LRSAM1, E3 ubiquitin-protein ligase LRSAM1, Homo sapiens [Q6UWE0] (entries 1 to 271 of 543)

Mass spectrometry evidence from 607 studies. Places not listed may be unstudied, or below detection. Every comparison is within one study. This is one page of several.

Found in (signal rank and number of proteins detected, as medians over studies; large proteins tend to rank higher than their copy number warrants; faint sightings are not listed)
- mature monocyte-derived dendritic cells (Homo sapiens with human herpesvirus 2) | rank 440 of 3800 (1 study)
- lung microvascular endothelial cells | rank 630 of 4600 (1 study)
- myotubes | rank 660 of 4800 (1 study)
- MCF7 and T47D cells | rank 960 of 7400 (1 study)
- WM239A cells | rank 980 of 7200 (1 study)
- white matter | rank 1000 of 6900 (1 study)
- prefrontal cortex | rank 1200 of 8500 (1 study)
- urothelial cells | rank 1100 of 7500 (1 study)
- urothelial cells (Homo sapiens with BK polyomavirus) | rank 1200 of 7500 (1 study)
- renal proximal tubular epithelial cells | rank 1200 of 7500 (1 study)
- Hs 578T cells | rank 1000 of 5500 (1 study)
- renal proximal tubular epithelial cells (Homo sapiens with BK polyomavirus) | rank 1200 of 7500 (1 study)
- mesangial cells | rank 1200 of 6800 (1 study)
- monocyte-derived mature dendritic cells (Homo sapiens with Human alphaherpesvirus 1) | rank 940 of 3900 (1 study)
- iPSC-derived cortical neurons | rank 1100 of 4600 (1 study)
- LM2 cells | rank 1400 of 7400 (1 study)
- stem cell-derived cardiomyocyte aggregates | rank 1000 of 4000 (1 study)
- iPSC-derived dopaminergic neurons | rank 1500 of 8800 (1 study)
- MRC-5 cells | rank 1300 of 5900 (1 study)
- dermal microvascular endothelial cells | rank 1300 of 6500 (1 study)
- monocyte-derived mature dendritic cells (Homo sapiens with Human alphaherpesvirus 2) | rank 1100 of 3900 (1 study)
- MRC-5 cells (Homo sapiens with Simian adenovirus Y25 with Severe acute respiratory syndrome coronavirus 2) | rank 1400 of 5900 (1 study)
- fibroblasts (Homo sapiens with Murine respirovirus) | rank 1600 of 7300 (1 study)
- TEX cells | rank 1500 of 6800 (1 study)
- 1321N1 cells | rank 1900 of 11000 (1 study)
- trophectoderm-like cells | rank 1800 of 8600 (1 study)
- colon cancer cells | rank 1500 of 6100 (1 study)
- BT-549 cells | rank 1700 of 7000 (3 studies, 1600 to 2500)
- low-grade serous ovarian cancer cells | rank 1200 of 3400 (1 study)
- cultured breast cell line | rank 1700 of 6900 (1 study)
- entorhinal cortex | rank 1400 of 4800 (1 study)
- LNCaP AI cells | rank 1700 of 6700 (1 study)
- RC-K8 cells | rank 1900 of 7800 (1 study)
- A549 cells (Homo sapiens with Simian adenovirus Y25 with Severe acute respiratory syndrome coronavirus 2) | rank 1800 of 6400 (1 study)
- CA1 region of hippocampus | rank 1700 of 5300 (1 study)
- skin organoid epidermis | rank 1900 of 7100 (1 study)
- synovial membrane | rank 1900 of 7000 (1 study)
- high-grade glioma | rank 1600 of 4600 (1 study)
- UPMM2 cells | rank 1300 of 3000 (1 study)
- organotypic epidermis | rank 1900 of 6700 (1 study)
- SCC13 cells | rank 1600 of 4400 (1 study)
- temporal cortex | rank 1600 of 4800 (2 studies, 1600 to 1700)
- GSC456 glioblastoma stem cells | rank 2000 of 7000 (1 study)
- fibroblasts (Homo sapiens with human cytomegalovirus) | rank 1900 of 6600 (1 study)
- hTERT RPE-1 cells | rank 2100 of 7800 (2 studies, 2000 to 2200)
- A-498 cells | rank 2100 of 7400 (1 study)
- middle temporal gyrus | rank 1400 of 3200 (1 study)
- SK-MEL-28 cells | rank 2500 of 11000 (1 study)
- iPSC-derived neural cells | rank 2200 of 8300 (1 study)
- anterior lens capsule | rank 1800 of 5500 (1 study)
- prostate tumor orthograft (Homo sapiens with Mus musculus) | rank 1300 of 3000 (1 study)
- Panc 10.05 cells | rank 1800 of 5500 (1 study)
- ovarian clear cell carcinoma cells | rank 2000 of 6100 (1 study)
- T47D cells | rank 1800 of 5200 (6 studies, 1000 to 3000)
- hippocampus | rank 1600 of 4200 (3 studies, 1600 to 2600)
- Kasumi-1 cells | rank 1700 of 4500 (3 studies, 1600 to 4000)
- umbilical vein endothelial cells | rank 2000 of 5900 (3 studies, 660 to 3700)
- iPSC-derived astrocytes (Homo sapiens with JC polyomavirus) | rank 2200 of 7600 (1 study)
- T24 cells | rank 2300 of 7700 (2 studies, 1300 to 3300)
- perirhinal cortex | rank 1800 of 4900 (1 study)
- chorionic villi | rank 1000 of 1500 (1 study)
- HFFF-TERT fibroblasts (Homo sapiens with Human betaherpesvirus 5) | rank 2200 of 7000 (2 studies, 2000 to 2300)
- peripheral blood leukemia cells | rank 2000 of 5800 (1 study)
- NIH:OVCAR-3 cells | rank 1800 of 4900 (1 study)
- LS180 cells | rank 2700 of 11000 (1 study)
- brain organoids (Homo sapiens with Oropouche virus) | rank 1900 of 5200 (1 study)
- induced neurons | rank 2400 of 7600 (3 studies, 2000 to 2600)
- cortical organoids | rank 1900 of 4900 (4 studies, 1300 to 2100)
- HPAC cells | rank 2200 of 6100 (1 study)
- skin fibroblasts | rank 1800 of 4100 (3 studies, 1000 to 4000)
- hippocampal graft (Homo sapiens with Mus musculus) | rank 2400 of 7600 (1 study)
- HK-2 cells (Homo sapiens with Severe acute respiratory syndrome coronavirus 2) | rank 1800 of 4300 (1 study)
- kidney tubular epithelial cells | rank 2700 of 9200 (1 study)
- DAOY cells | rank 2400 of 7000 (1 study)
- K029A cells | rank 2300 of 6600 (1 study)
- sensorimotor cortex | rank 1600 of 3200 (1 study)
- VCaP cells | rank 2200 of 6300 (2 studies, 2200 to 2300)
- OCI-Ly1 cells | rank 2500 of 7900 (1 study)
- blood platelets | rank 1800 of 4100 (1 study)
- LS1034 cells | rank 2600 of 7900 (1 study)
- Huh7 cells (Homo sapiens with Severe acute respiratory syndrome coronavirus 2) | rank 1900 of 4200 (1 study)
- giant cell tumor of bone cells | rank 2400 of 7000 (1 study)
- stratum corneum | rank 1700 of 3500 (1 study)
- BJ fibroblasts | rank 1500 of 2500 (1 study)
- SNU-423 cells | rank 2400 of 6600 (1 study)
- THP-1 macrophages (Homo sapiens with Vaccinia virus) | rank 2500 of 7200 (1 study)
- AC16 cells (Homo sapiens with Severe acute respiratory syndrome coronavirus 2) | rank 2000 of 4400 (1 study)
- UPMD2 cells | rank 1700 of 3200 (1 study)
- Mast97 cells | rank 2800 of 8700 (1 study)
- D283 Med cells | rank 2900 of 9600 (1 study)
- HFFF-TERT fibroblasts | rank 2500 of 6900 (2 studies, 2400 to 2600)
- cancer cell lines | rank 2500 of 6900 (2 studies)
- UPMM3 cells | rank 1700 of 3200 (1 study)
- KM12C cells | rank 2500 of 6800 (1 study)
- gingival fibroblasts (Homo sapiens with Human alphaherpesvirus 1) | rank 2200 of 5200 (1 study)
- skin-derived mast cells | rank 2000 of 4100 (1 study)
- osteoblasts | rank 2600 of 7100 (1 study)
- dermal fibroblasts | rank 2400 of 5800 (4 studies, 1600 to 4100)
- HFFF-TERT fibroblasts (Homo sapiens with Vaccinia virus) | rank 2600 of 6900 (2 studies, 2500 to 2600)
- BT-20 cells | rank 2800 of 8100 (1 study)
- ES-2 cells | rank 2200 of 4800 (1 study)
- BT-474 cells | rank 2400 of 5800 (4 studies, 1200 to 3100)
- MCF-7 cells | rank 2500 of 6400 (21 studies, middle half 1900 to 3100)
- brain | rank 2200 of 5100 (3 studies, 1400 to 3200)
- endothelial cells | rank 2100 of 4300 (1 study)
- NB1 cells | rank 2900 of 8300 (2 studies, 2000 to 3700)
- KURAMOCHI cells | rank 2200 of 5100 (1 study)
- patient-derived tumoroids | rank 2600 of 6600 (1 study)
- internal thoracic artery endothelial cells | rank 1700 of 3000 (1 study)
- Ramos cells | rank 2600 of 6700 (2 studies, 2400 to 2800)
- mammary xenograft tumor (Homo sapiens with Mus musculus) | rank 2900 of 8100 (1 study)
- iPSC-derived neuronal cells | rank 2800 of 7600 (1 study)
- colon organoids | rank 2400 of 5400 (2 studies, 2300 to 2400)
- Ewing sarcoma cells | rank 2700 of 7300 (1 study)
- KM12SM cells | rank 2600 of 6700 (1 study)
- THP-1 macrophages | rank 2400 of 5600 (3 studies, 2200 to 3700)
- RKO cells | rank 2600 of 6500 (6 studies, 1900 to 3300)
- HaCaT cells | rank 2700 of 7100 (4 studies, 2200 to 3400)
- A549 cells (Homo sapiens with Influenza A virus) | rank 3000 of 8600 (3 studies, 1900 to 3500)
- bronchial epithelial cells | rank 2400 of 5500 (1 study)
- iPSC-derived microglia | rank 2600 of 6500 (3 studies, 1700 to 2800)
- HFFF2 cells | rank 2700 of 6700 (1 study)
- MDA-MB-468 cells | rank 2700 of 6700 (3 studies, 920 to 3000)
- cancer-associated fibroblasts | rank 2700 of 6700 (2 studies, 2100 to 3300)
- colorectal cancer organoids | rank 2600 of 6300 (2 studies, 1600 to 3600)
- NCI-H2030 cells | rank 2600 of 6200 (1 study)
- iPSC-derived macrophages | rank 2400 of 5300 (3 studies, 1900 to 2900)
- KM12L4a cells | rank 2500 of 5600 (1 study)
- monocyte-derived macrophages | rank 2500 of 5800 (3 studies, 1300 to 3400)
- frontal cortex | rank 2000 of 3700 (3 studies, 1600 to 2400)
- mammary epithelial and breast cancer cell lines | rank 2200 of 4300 (1 study)
- LP-1 cells | rank 3000 of 8100 (1 study)
- colorectal tumor | rank 3400 of 10000 (1 study)
- jejunal enteroids | rank 2800 of 6700 (1 study)
- substantia nigra | rank 2400 of 5200 (1 study)
- osteosarcoma cells | rank 2900 of 7100 (1 study)
- glioblastoma cells | rank 2900 of 7200 (3 studies, 1400 to 2900)
- iPSC-derived neurons | rank 2800 of 6800 (6 studies, 1900 to 3800)
- JJN-3 cells | rank 3100 of 8400 (1 study)
- foreskin fibroblasts | rank 2900 of 7200 (1 study)
- NCI-H838 cells | rank 1900 of 3100 (1 study)
- right ventricle myocardium | rank 1800 of 2600 (1 study)
- AML cells | rank 2700 of 6200 (2 studies, 1500 to 3900)
- LM3 cells | rank 2500 of 5300 (1 study)
- 1BR3-hTERT cells | rank 3000 of 7400 (1 study)
- U-87 MG cells | rank 3100 of 7900 (2 studies, 3000 to 3100)
- 92-1 cells | rank 1900 of 2900 (1 study)
- luminal progenitor cells | rank 2700 of 5800 (1 study)
- dermal lymphatic endothelial cells | rank 2400 of 4600 (1 study)
- LGG275 astrocytoma cells | rank 2500 of 5300 (1 study)
- MAST109 cells | rank 3200 of 8700 (1 study)
- Tig120 fibroblasts | rank 2100 of 3500 (1 study)
- sperm | rank 2900 of 6800 (2 studies, 1300 to 4500)
- microglia | rank 3000 of 7200 (1 study)
- Jurkat cells | rank 3100 of 7500 (9 studies, middle half 2900 to 3500)
- DLD-1 cells | rank 2900 of 6600 (5 studies, 2500 to 4400)
- LNCaP cells | rank 2800 of 6100 (6 studies, 1400 to 3300)
- temporal lobe | rank 2200 of 3800 (1 study)
- lentoid bodies | rank 3300 of 8700 (1 study)
- differentiated neural progenitor cells | rank 2800 of 5900 (1 study)
- pancreatic duct-like organoids | rank 2600 of 5200 (2 studies, 1900 to 3300)
- SaOS-2 cells | rank 3000 of 7000 (1 study)
- head and neck squamous cell carcinoma tumor | rank 3400 of 9200 (1 study)
- lung | rank 3600 of 9800 (2 studies, 3000 to 4100)
- RPMI-8226 cells | rank 2800 of 6200 (2 studies, 2700 to 3000)
- breast tumor | rank 2800 of 5800 (2 studies, 2500 to 3000)
- MFM223 and MDA-MB-231 cells | rank 3000 of 6900 (1 study)
- HT-1080 cells | rank 3300 of 8500 (2 studies, 2800 to 3900)
- bronchial epithelial cells (Homo sapiens with Severe acute respiratory syndrome coronavirus 2) | rank 2700 of 5400 (1 study)
- bronchial epithelial cells (Homo sapiens with Severe acute respiratory syndrome-related coronavirus) | rank 2700 of 5400 (1 study)
- TIG-3 cells | rank 3000 of 6700 (1 study)
- NCI-H1568 cells | rank 3100 of 7200 (1 study)
- NCI-H1975 cells | rank 3200 of 7900 (1 study)
- Huh1 cells | rank 2800 of 5900 (2 studies, 1900 to 3600)
- KBM-7 cells | rank 3200 of 7500 (1 study)
- A549-hACE2 cells (Homo sapiens with Severe acute respiratory syndrome coronavirus 2) | rank 3000 of 6700 (1 study)
- heart left ventricle | rank 3000 of 6800 (2 studies, 2400 to 3600)
- valve interstitial cells | rank 3200 of 7600 (1 study)
- A549-hACE2 cells | rank 3000 of 6700 (1 study)
- OE19 cells | rank 2100 of 3200 (1 study)
- cerebral cortex | rank 2700 of 5500 (4 studies, 2100 to 3300)
- bone marrow mesenchymal stromal cells | rank 2800 of 5800 (1 study)
- EGI-1 cells | rank 2800 of 5800 (1 study)
- HL-60 cells | rank 2800 of 5600 (2 studies, 2700 to 2900)
- premotor cortex | rank 2200 of 3700 (1 study)
- SK-N-SH cells (Homo sapiens with Severe acute respiratory syndrome coronavirus 2) | rank 2500 of 4600 (1 study)
- KM12 cells | rank 2400 of 4300 (1 study)
- brainstem | rank 2400 of 4000 (1 study)
- dental pulp stem cells | rank 2400 of 4400 (1 study)
- OPM-2 cells | rank 3300 of 8100 (1 study)
- Calu-3 cells | rank 3200 of 7400 (1 study)
- platelets | rank 2100 of 3100 (1 study)
- Huh7 cells | rank 3300 of 7800 (6 studies, 1500 to 4600)
- liver sinusoidal endothelial cells | rank 3100 of 6800 (1 study)
- RD cells | rank 3300 of 7700 (2 studies, 3000 to 3500)
- lymphoma cell lines | rank 3600 of 9100 (1 study)
- Burkitt lymphoma tumor | rank 2600 of 4900 (1 study)
- MCF10A cells | rank 3400 of 8400 (2 studies, 2600 to 4200)
- iPSC-derived midbrain dopaminergic neurons | rank 3100 of 6800 (2 studies, 2600 to 3600)
- epidermis of skin equivalent | rank 2300 of 3700 (1 study)
- prostate cancer organoids | rank 3100 of 7100 (1 study)
- RCC4 cells | rank 3000 of 6300 (1 study)
- placenta barrier model | rank 3100 of 7000 (1 study)
- prostate cancer cells | rank 3700 of 9600 (1 study)
- Ishikawa cells | rank 3100 of 6800 (1 study)
- HAP1 cells | rank 3200 of 7100 (9 studies, middle half 2600 to 3500)
- Hep3B2.1-7 cells | rank 3100 of 6600 (1 study)
- NCI-H929 cells | rank 3500 of 8500 (1 study)
- colon submucosa/wall | rank 2100 of 3000 (1 study)
- left atrium | rank 2800 of 5300 (1 study)
- A549 cells | rank 3200 of 7200 (19 studies, middle half 2800 to 3400)
- SW1463 cells | rank 3500 of 8600 (1 study)
- SK-MEL-147 cells | rank 3400 of 8000 (1 study)
- parietal cortex | rank 2300 of 3700 (1 study)
- bone marrow mesenchymal stem cells | rank 3200 of 7100 (1 study)
- kidney cortex | rank 3000 of 6200 (1 study)
- HCT116 cells | rank 3100 of 6700 (18 studies, middle half 2600 to 3800)
- pleura | rank 2900 of 5500 (1 study)
- melanoma | rank 3300 of 7400 (2 studies, 2500 to 4100)
- 143B cells | rank 2600 of 4500 (1 study)
- A549 cells (Homo sapiens with Severe acute respiratory syndrome coronavirus 2) | rank 2900 of 5500 (2 studies, 2300 to 3400)
- T-ALL cells | rank 3400 of 7500 (1 study)
- H460 cells | rank 3100 of 6500 (1 study)
- medulloblastoma tumor | rank 3500 of 8300 (1 study)
- HFFF2 cells (Homo sapiens with Human betaherpesvirus 5) | rank 3200 of 6800 (1 study)
- HUVEC-CS cells | rank 3000 of 5900 (1 study)
- EBC-1 cells | rank 3300 of 7100 (1 study)
- SK-OV-3 cells | rank 2700 of 4900 (2 studies, 2300 to 3200)
- pancreatic neuroendocrine neoplasm | rank 3300 of 7000 (1 study)
- HCT-15 cells | rank 2900 of 5400 (1 study)
- Ewing sarcoma xenograft tumors (Homo sapiens with Mus musculus) | rank 3000 of 5600 (1 study)
- PSN1 cells | rank 3700 of 8900 (1 study)
- MEL202 R625G-DEG cells | rank 3500 of 7900 (1 study)
- H1299 cells | rank 3400 of 7300 (3 studies, 2700 to 3400)
- Flp-In 293 cells | rank 3500 of 7700 (1 study)
- right atrium | rank 2900 of 5200 (2 studies, 2800 to 2900)
- HT-29 cells | rank 3600 of 8300 (4 studies, 3100 to 4000)
- cerebellum | rank 2400 of 3700 (3 studies, 1300 to 2500)
- embryoid bodies | rank 3400 of 7200 (1 study)
- MDA-MB-231 cells | rank 3200 of 6500 (12 studies, middle half 2700 to 3900)
- OECM-1 cells | rank 3300 of 6700 (1 study)
- U251 cells | rank 3300 of 6600 (2 studies, 2900 to 3700)
- esophagus | rank 3100 of 6000 (1 study)
- BJ-5ta cells | rank 3200 of 6400 (1 study)
- ARPE-19 cells | rank 3300 of 6600 (2 studies, 3200 to 3400)
- HaCaT cells (Homo sapiens with Human alphaherpesvirus 1) | rank 3100 of 5800 (1 study)
- N/TERT keratinocytes | rank 2800 of 4700 (1 study)
- mesenchymal stem cells | rank 3400 of 6900 (2 studies, 3300 to 3400)
- left ventricle | rank 3000 of 5600 (4 studies, 2400 to 4000)
- Calu-3 cells (Homo sapiens with Severe acute respiratory syndrome coronavirus 2) | rank 3500 of 7400 (2 studies, 3400 to 3600)
- HFF-1 cells | rank 3400 of 7200 (2 studies, 3300 to 3500)
- A549 cells (Homo sapiens with Influenza B virus) | rank 3000 of 5300 (1 study)
- U2OS cells | rank 3400 of 7000 (10 studies, middle half 3100 to 4100)
- keratinocytes | rank 2800 of 4600 (2 studies, 2200 to 3400)
- Caco-2 cells (Homo sapiens with Severe acute respiratory syndrome coronavirus 2) | rank 3200 of 5900 (2 studies, 2600 to 3700)
- THP-1 cells | rank 3200 of 6100 (3 studies, 2700 to 4200)
- MD55A3 cells | rank 3600 of 7700 (1 study)
- induced pluripotent stem cells | rank 3600 of 7800 (10 studies, middle half 3400 to 4300)
- Caco-2 cells | rank 3400 of 6800 (3 studies, 2800 to 3700)
- synovial fibroblasts | rank 3200 of 6000 (1 study)
- intestinal epithelial cell monolayers | rank 3100 of 5500 (1 study)
- HUVEC | rank 3400 of 6500 (5 studies, 2500 to 4200)
- hepatic stellate cells | rank 3300 of 6400 (1 study)
- SK-N-BE(2) cells | rank 3400 of 6600 (2 studies, 3200 to 3500)
- MM.1S cells | rank 3300 of 6400 (4 studies, 2300 to 4500)
- OVCAR-8 cells | rank 3300 of 6300 (2 studies, 2800 to 3900)
- bronchoalveolar lavage fluid | rank 2800 of 4600 (1 study)
- blood outgrowth endothelial cells | rank 3800 of 8300 (1 study)
- MIA PaCa-2 cells | rank 3400 of 6500 (6 studies, 1400 to 4800)
- kidney tubulointerstitium | rank 3500 of 6800 (1 study)
- SH-SY5Y cells | rank 3700 of 7500 (11 studies, middle half 3300 to 3900)